## yhjD Inner membrane protein YhjD in Escherichia coli

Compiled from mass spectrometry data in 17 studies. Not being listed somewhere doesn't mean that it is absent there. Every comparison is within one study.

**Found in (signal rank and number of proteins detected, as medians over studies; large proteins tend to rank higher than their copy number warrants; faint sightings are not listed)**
cultured cells  #1300 of 2300 (13 studies, middle half 1100 to 1400)
cultured cells (Escherichia coli with Escherichia phage hildybeyeler)  #1400 of 2400 (1 study)
biofilm  #1600 of 2400 (1 study)

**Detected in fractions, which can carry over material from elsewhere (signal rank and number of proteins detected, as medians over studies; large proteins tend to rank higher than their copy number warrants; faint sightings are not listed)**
cultured cells, protein aggregates  #580 of 2400 (1 study)

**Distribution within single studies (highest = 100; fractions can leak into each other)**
fractions of cultured cells: Tris/Triton X-100-soluble fraction 100, Tris/SDS-soluble fraction 34

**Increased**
Escherichia coli K-12 cells; valine added vs no addition, editing-deficient IleRS: 1.6× (n=4)
Escherichia coli K-12 MG1655 cells grown in Gutnick minimal medium and nitrogen-starved for 24 h; sdsR deletion vs wild type: 1.3× (n=3)

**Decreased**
Escherichia coli K-12 MG1655 cells grown in Gutnick minimal medium and nitrogen-starved for 24 h; hfq deletion vs wild type: 2.8× (n=3)

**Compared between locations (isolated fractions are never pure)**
Escherichia coli K-12 MG1655 cells grown in LB to early stationary phase; Tris/Triton X-100-soluble fraction vs Tris-soluble fraction: quantified only in Triton-soluble (n=3)
Escherichia coli K-12 MG1655 cells grown in LB to early stationary phase; Tris/SDS-soluble fraction vs Tris-soluble fraction: quantified only in SDS-soluble (n=3)